JEQ12_007143 Heat shock 70 kDa protein 4L in Ovis aries [A0A835ZZF9]

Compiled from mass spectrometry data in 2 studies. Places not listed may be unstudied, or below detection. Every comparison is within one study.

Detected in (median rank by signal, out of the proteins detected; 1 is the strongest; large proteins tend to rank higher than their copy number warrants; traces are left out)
sperm — #200 of 580 (1 study)

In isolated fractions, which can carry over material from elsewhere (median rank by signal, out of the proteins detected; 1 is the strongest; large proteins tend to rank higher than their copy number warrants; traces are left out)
amniotic epithelial cells, microvesicle-depleted culture medium — #620 of 2100 (1 study)
amniotic epithelial cells, culture medium — #680 of 2400 (1 study)